Title: Eno3 (Beta-enolase), Mus musculus (entries 1 to 194 of 388)

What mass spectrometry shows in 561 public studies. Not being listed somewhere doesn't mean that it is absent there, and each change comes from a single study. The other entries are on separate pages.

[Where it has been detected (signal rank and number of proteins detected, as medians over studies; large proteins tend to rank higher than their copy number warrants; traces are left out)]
* rectus femoris muscle [#4 of 2700 (1 study)]
* muscle [#8 of 3500 (3 studies, 7 to 11)]
* quadriceps muscle [#10 of 3100 (3 studies, 5 to 22)]
* gastrocnemius muscle [#10 of 2300 (8 studies, middle half 9 to 13)]
* skeletal muscle [#12 of 3000 (18 studies, middle half 10 to 22)]
* extensor digitorum longus muscle [#18 of 3400 (2 studies)]
* diaphragm [#26 of 6100 (1 study)]
* tibialis anterior muscle [#16 of 1900 (4 studies, 13 to 21)]
* triceps brachii muscle [#20 of 2000 (1 study)]
* heart infarct border zone [#28 of 2900 (1 study)]
* flexor digitorum brevis muscle [#23 of 1700 (1 study)]
* heart left ventricle [#33 of 2900 (7 studies, 29 to 62)]
* left ventricle [#47 of 4600 (7 studies, 28 to 91)]
* blood myeloid cells [#54 of 6000 (1 study)]
* left atrium [#51 of 5300 (2 studies, 23 to 79)]
* muscle-tendon junction [#42 of 3400 (1 study)]
* plantaris muscle [#13 of 300 (1 study)]
* right atrium [#58 of 5500 (2 studies, 39 to 78)]
* right ventricle [#56 of 4800 (4 studies, 30 to 90)]
* soleus muscle [#42 of 2500 (8 studies, middle half 28 to 46)]
* C2C12 cells [#76 of 6100 (2 studies, 34 to 120)]
* ear dermis [#46 of 2000 (1 study)]
* heart [#61 of 3200 (39 studies, middle half 41 to 84)]
* C2C12 myoblasts [#53 of 1700 (1 study)]
* cytotoxic T cells [#110 of 6600 (5 studies, 70 to 3600)]
* C2C12 myotubes [#88 of 3700 (4 studies, 29 to 310)]
* cardiomyocytes [#62 of 1600 (4 studies, 24 to 90)]
* lens fiber cells [#91 of 2300 (1 study)]
* pancreatic cancer cells [#170 of 7100 (1 study)]
* back skin [#120 of 3600 (1 study)]
* posterior presomitic mesoderm [#180 of 7400 (1 study)]
* hematopoietic progenitor cells [#170 of 6600 (1 study)]
* pelvis [#170 of 6100 (1 study)]
* spinal cord macrophages [#210 of 8400 (1 study)]
* colon (Mus musculus with Citrobacter rodentium) [#160 of 4700 (1 study)]
* N9 microglia [#200 of 6300 (1 study)]
* skeletal muscle fibers [#99 of 1500 (3 studies, 93 to 150)]
* hepatoma cells [#240 of 8600 (1 study)]
* brown adipose tissue [#170 of 3800 (12 studies, middle half 150 to 340)]
* back skin dermis [#130 of 1900 (1 study)]
* anterior presomitic mesoderm [#270 of 7500 (1 study)]
* tendon [#170 of 3000 (2 studies, 46 to 290)]
* primary neurons [#300 of 9200 (1 study)]
* muscle satellite cells [#170 of 2700 (1 study)]
* thoracic aorta [#230 of 4400 (2 studies, 190 to 260)]
* Renca cells [#100 of 920 (1 study)]
* somites [#300 of 7500 (1 study)]
* cerebrospinal fluid [#160 of 1800 (5 studies, 100 to 460)]
* cardiac outflow tract [#290 of 6200 (1 study)]
* muscle stem cells [#290 of 5900 (2 studies, 240 to 330)]
* bone marrow inflammatory monocytes [#310 of 6700 (1 study)]
* synovial fluid [#170 of 2000 (1 study)]
* lung adenocarcinoma cells [#290 of 5500 (1 study)]
* forepaw [#230 of 3500 (1 study)]
* Paneth cells [#270 of 4600 (1 study)]
* forearm bone [#330 of 6400 (1 study)]
* Paneth cells (Mus musculus with Salmonella enterica) [#280 of 4600 (1 study)]
* MH22a cells [#350 of 6300 (1 study)]
* primary myoblasts [#310 of 5000 (2 studies, 230 to 400)]
* tenocytes [#390 of 6200 (1 study)]
* neuroblastoma tumor [#490 of 8200 (2 studies, 170 to 820)]
* femur [#330 of 3700 (2 studies, 180 to 480)]
* efferent mesenteric lymph [#100 of 350 (1 study)]
* B cells [#480 of 7000 (2 studies, 390 to 560)]
* cone photoreceptors [#190 of 1100 (1 study)]
* lens [#320 of 3100 (2 studies, 270 to 370)]
* calvaria [#390 of 4600 (1 study)]
* skin [#320 of 2600 (3 studies, 75 to 720)]
* pluripotent stem cells [#520 of 7000 (1 study)]
* sciatic nerve [#460 of 5500 (6 studies, 120 to 770)]
* pancreatic islets [#590 of 8400 (3 studies, 160 to 2500)]
* cornea [#220 of 1100 (1 study)]
* rod photoreceptors [#220 of 1100 (1 study)]
* cancer-associated fibroblasts [#570 of 5500 (1 study)]
* neural retina [#630 of 6200 (2 studies, 69 to 1200)]
* peripheral nerve [#430 of 2900 (1 study)]
* distal colon [#620 of 6000 (1 study)]
* skeletal muscle endothelial cells [#230 of 810 (1 study)]
* CT26 cells [#380 of 2100 (1 study)]
* prostate [#470 of 3100 (2 studies, 190 to 750)]
* subcutaneous adipose tissue [#670 of 6200 (2 studies, 170 to 1200)]
* peritoneal fluid [#110 of 160 (1 study)]
* embryonic heart ventricle [#200 of 500 (1 study)]
* iKras PDAC cells [#640 of 5100 (1 study)]
* bone marrow [#470 of 2600 (3 studies, 130 to 750)]
* visceral adipose tissue [#760 of 6300 (2 studies, 160 to 1400)]
* pancreatic cancer organoids [#690 of 5100 (1 study)]
* colonic mucus [#380 of 1500 (1 study)]
* GT1-7 cells [#660 of 4200 (1 study)]
* KP-1 cells [#620 of 3600 (1 study)]
* forebrain excitatory neurons [#720 of 4700 (1 study)]
* microglia [#810 of 6000 (9 studies, middle half 590 to 1600)]
* Pfa1 cells [#680 of 4100 (1 study)]
* subcutaneous white adipose tissue [#840 of 6100 (3 studies, 220 to 890)]
* humerus [#170 of 240 (1 study)]
* blood plasma [#320 of 840 (7 studies, 120 to 420)]
* MEF cells [#790 of 5100 (1 study)]
* nucleus pulposus [#740 of 4300 (1 study)]
* aortic root [#560 of 2400 (1 study)]
* KPK cells [#680 of 3700 (1 study)]
* aorta [#600 of 2800 (6 studies, 190 to 2300)]
* blood serum [#300 of 680 (2 studies, 170 to 430)]
* hypothalamus [#960 of 6300 (5 studies, 180 to 3900)]
* stomach [#1100 of 7400 (2 studies, 830 to 1300)]
* cochlea [#450 of 1300 (1 study)]
* bone marrow-derived macrophages [#1000 of 6200 (5 studies, 400 to 3700)]
* thymus [#1100 of 7900 (2 studies, 290 to 2000)]
* colon epithelial cells [#1100 of 6800 (3 studies, 470 to 2500)]
* lung fibroblasts [#1100 of 7100 (1 study)]
* Hepa 1-6 cells [#1000 of 6100 (2 studies, 250 to 1800)]
* dorsal root ganglion [#1200 of 7900 (3 studies, 300 to 1200)]
* lung [#1000 of 5700 (15 studies, middle half 520 to 1800)]
* NCU10K cells [#830 of 3600 (1 study)]
* NIH-3T3 cells [#960 of 4900 (7 studies, 340 to 2800)]
* heart endothelial cells [#400 of 820 (1 study)]
* lymph node T cells [#1200 of 7000 (1 study)]
* RAW264.7 cells (Mus musculus with Streptococcus suis) [#770 of 2800 (1 study)]
* intestine [#970 of 4500 (3 studies, 120 to 1200)]
* RIL-175 cells [#640 of 1900 (1 study)]
* hepatocytes [#1100 of 4900 (4 studies, 69 to 4400)]
* jejunum [#1100 of 5400 (3 studies, 700 to 4200)]
* pancreas [#1300 of 7000 (3 studies, 690 to 1600)]
* morula [#1000 of 4300 (2 studies, 420 to 1700)]
* activated splenocytes [#1200 of 5000 (1 study)]
* Pfa1 embryonic fibroblasts [#710 of 1900 (1 study)]
* AML12 cells [#1000 of 4100 (3 studies, 500 to 1800)]
* reticulocytes [#740 of 2000 (1 study)]
* glomerulus [#1200 of 5000 (4 studies, 92 to 2300)]
* head [#1300 of 5800 (1 study)]
* paw skin [#1400 of 6900 (2 studies, 220 to 2600)]
* skin fibroblasts [#1300 of 5400 (1 study)]
* Th2 cells [#1500 of 7200 (2 studies, 240 to 2700)]
* cornea (Mus musculus with Homo sapiens) [#510 of 830 (1 study)]
* macrophages [#1300 of 5500 (2 studies, 450 to 2200)]
* B16-F10 cells [#1600 of 7400 (1 study)]
* tail tendon [#890 of 2300 (1 study)]
* immortalized bone marrow-derived macrophages [#1300 of 5100 (3 studies, 1200 to 2500)]
* MPC3 cells [#960 of 2500 (1 study)]
* liver [#1500 of 5600 (43 studies, middle half 550 to 2500)]
* embryonic fibroblasts [#1500 of 5900 (18 studies, middle half 670 to 2200)]
* CLU177 cells [#1300 of 4100 (1 study)]
* lung tumor-derived cells [#830 of 1800 (1 study)]
* T cells [#1500 of 6100 (3 studies, 1200 to 4000)]
* B16 cells [#1500 of 5600 (1 study)]
* adipose tissue [#1600 of 6500 (1 study)]
* colon [#1200 of 3900 (9 studies, middle half 260 to 1500)]
* activated B cells [#1800 of 7800 (2 studies, 1300 to 2300)]
* gonadal white adipocytes [#1800 of 7600 (1 study)]
* BV-2 cells [#1600 of 6000 (5 studies, 1400 to 2100)]
* epididymal white adipose tissue [#1400 of 4800 (5 studies, 500 to 3200)]
* CD4+ T cells [#1700 of 6600 (8 studies, middle half 1300 to 2200)]
* cortical astrocytes [#1700 of 6500 (1 study)]
* cerebral cortex [#1800 of 6900 (4 studies, 530 to 3400)]
* sperm [#1400 of 4200 (3 studies, 960 to 1400)]
* LLC cells [#1600 of 5500 (1 study)]
* CD8+ T cells [#1800 of 6600 (13 studies, middle half 630 to 2100)]
* small cell lung cancer cells [#1600 of 5700 (1 study)]
* Y1 cells [#1300 of 3400 (1 study)]
* colon epithelium (Mus musculus with Citrobacter rodentium) [#1800 of 6300 (1 study)]
* induced regulatory T cells [#1400 of 3800 (1 study)]
* TtT/GF cells [#1000 of 2000 (1 study)]
* spleen [#1900 of 6800 (8 studies, middle half 820 to 2300)]
* IMG microglial cells [#2100 of 7700 (2 studies, 1600 to 2500)]
* gastruloids [#1700 of 5000 (1 study)]
* BMA3.1A7 cells [#1800 of 5500 (1 study)]
* colon enterocytes [#930 of 1500 (1 study)]
* lung tumor [#1700 of 5000 (2 studies, 1500 to 1900)]
* spinal cord [#1400 of 3400 (4 studies, 300 to 2200)]
* granulosa cells [#1400 of 3200 (1 study)]
* NSC-34 cells [#2000 of 6300 (1 study)]
* small intestine [#2000 of 6900 (1 study)]
* kidney tubules [#1900 of 5600 (1 study)]
* ileum [#1000 of 1600 (1 study)]
* brain [#2000 of 5900 (17 studies, middle half 340 to 2900)]
* blastocyst [#1900 of 5200 (2 studies)]
* immortalized macrophages [#1900 of 4900 (1 study)]
* kidney glomerulus [#2600 of 8800 (1 study)]
* activated T cells [#1400 of 2300 (1 study)]
* Ba/F3 cells [#2000 of 4900 (3 studies, 1800 to 2900)]
* mammary xenograft tumor (Homo sapiens with Mus musculus) [#2600 of 8100 (1 study)]
* RAW264.7 cells [#1800 of 3800 (4 studies, 720 to 2100)]
* fibroblasts [#2300 of 6400 (2 studies, 1200 to 3400)]
* retina [#2000 of 4600 (8 studies, middle half 1300 to 2400)]
* cultured microglia [#2500 of 7000 (1 study)]
* sublingual gland [#1900 of 3900 (1 study)]
* naive CD8+ T cells [#2100 of 4700 (2 studies, 1700 to 2400)]
* nucleus accumbens [#1800 of 3400 (2 studies, 120 to 3500)]
* ML-1 cells [#2600 of 7000 (1 study)]
* embryo [#2400 of 5700 (1 study)]
* J774A.1 cells [#2500 of 5900 (1 study)]
* 3T3-L1 adipocytes [#1800 of 3000 (1 study)]
* splenic red pulp macrophages [#2600 of 6400 (1 study)]
* round spermatids [#2600 of 6100 (2 studies, 1300 to 3900)]
* spleen T cells [#1900 of 3300 (1 study)]